**Rattus norvegicus Unc80 Unc-80 homolog, NALCN channel complex subunit**

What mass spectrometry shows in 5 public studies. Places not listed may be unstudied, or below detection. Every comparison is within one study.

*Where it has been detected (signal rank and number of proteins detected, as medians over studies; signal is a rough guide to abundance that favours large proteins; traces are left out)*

• hippocampus  #4600 of 8900 (2 studies, 3000 to 6300)
• frontal cortex  #4000 of 6700 (1 study)
• neurointermediate lobe of pituitary  #4500 of 7800 (1 study)
• INS-1E cells  #6000 of 10000 (1 study)

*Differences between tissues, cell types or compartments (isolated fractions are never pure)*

• nucleus vs total lysate — Rattus norvegicus INS-1E cells — 1.9x higher (n=3)